# prim2.S, DNA primase large subunit in Xenopus laevis

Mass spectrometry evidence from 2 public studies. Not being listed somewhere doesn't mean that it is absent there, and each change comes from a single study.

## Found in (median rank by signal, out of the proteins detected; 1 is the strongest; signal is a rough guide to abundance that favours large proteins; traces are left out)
- oocytes — #1700 of 5100 (1 study)

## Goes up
- UV-C (2000 J/m2) treated vs untreated sperm chromatin, both in mock-depleted extract, in chromatin-bound proteins from sperm chromatin incubated in Xenopus laevis egg extract: 49x (n=4)
- Polk depletion vs mock depletion, on UV-C treated sperm chromatin, in chromatin-bound proteins from sperm chromatin incubated in Xenopus laevis egg extract: 1.9x (n=4)
- Rev1 depletion vs mock depletion, on UV-C treated sperm chromatin, in chromatin-bound proteins from sperm chromatin incubated in Xenopus laevis egg extract: 1.6x (n=4)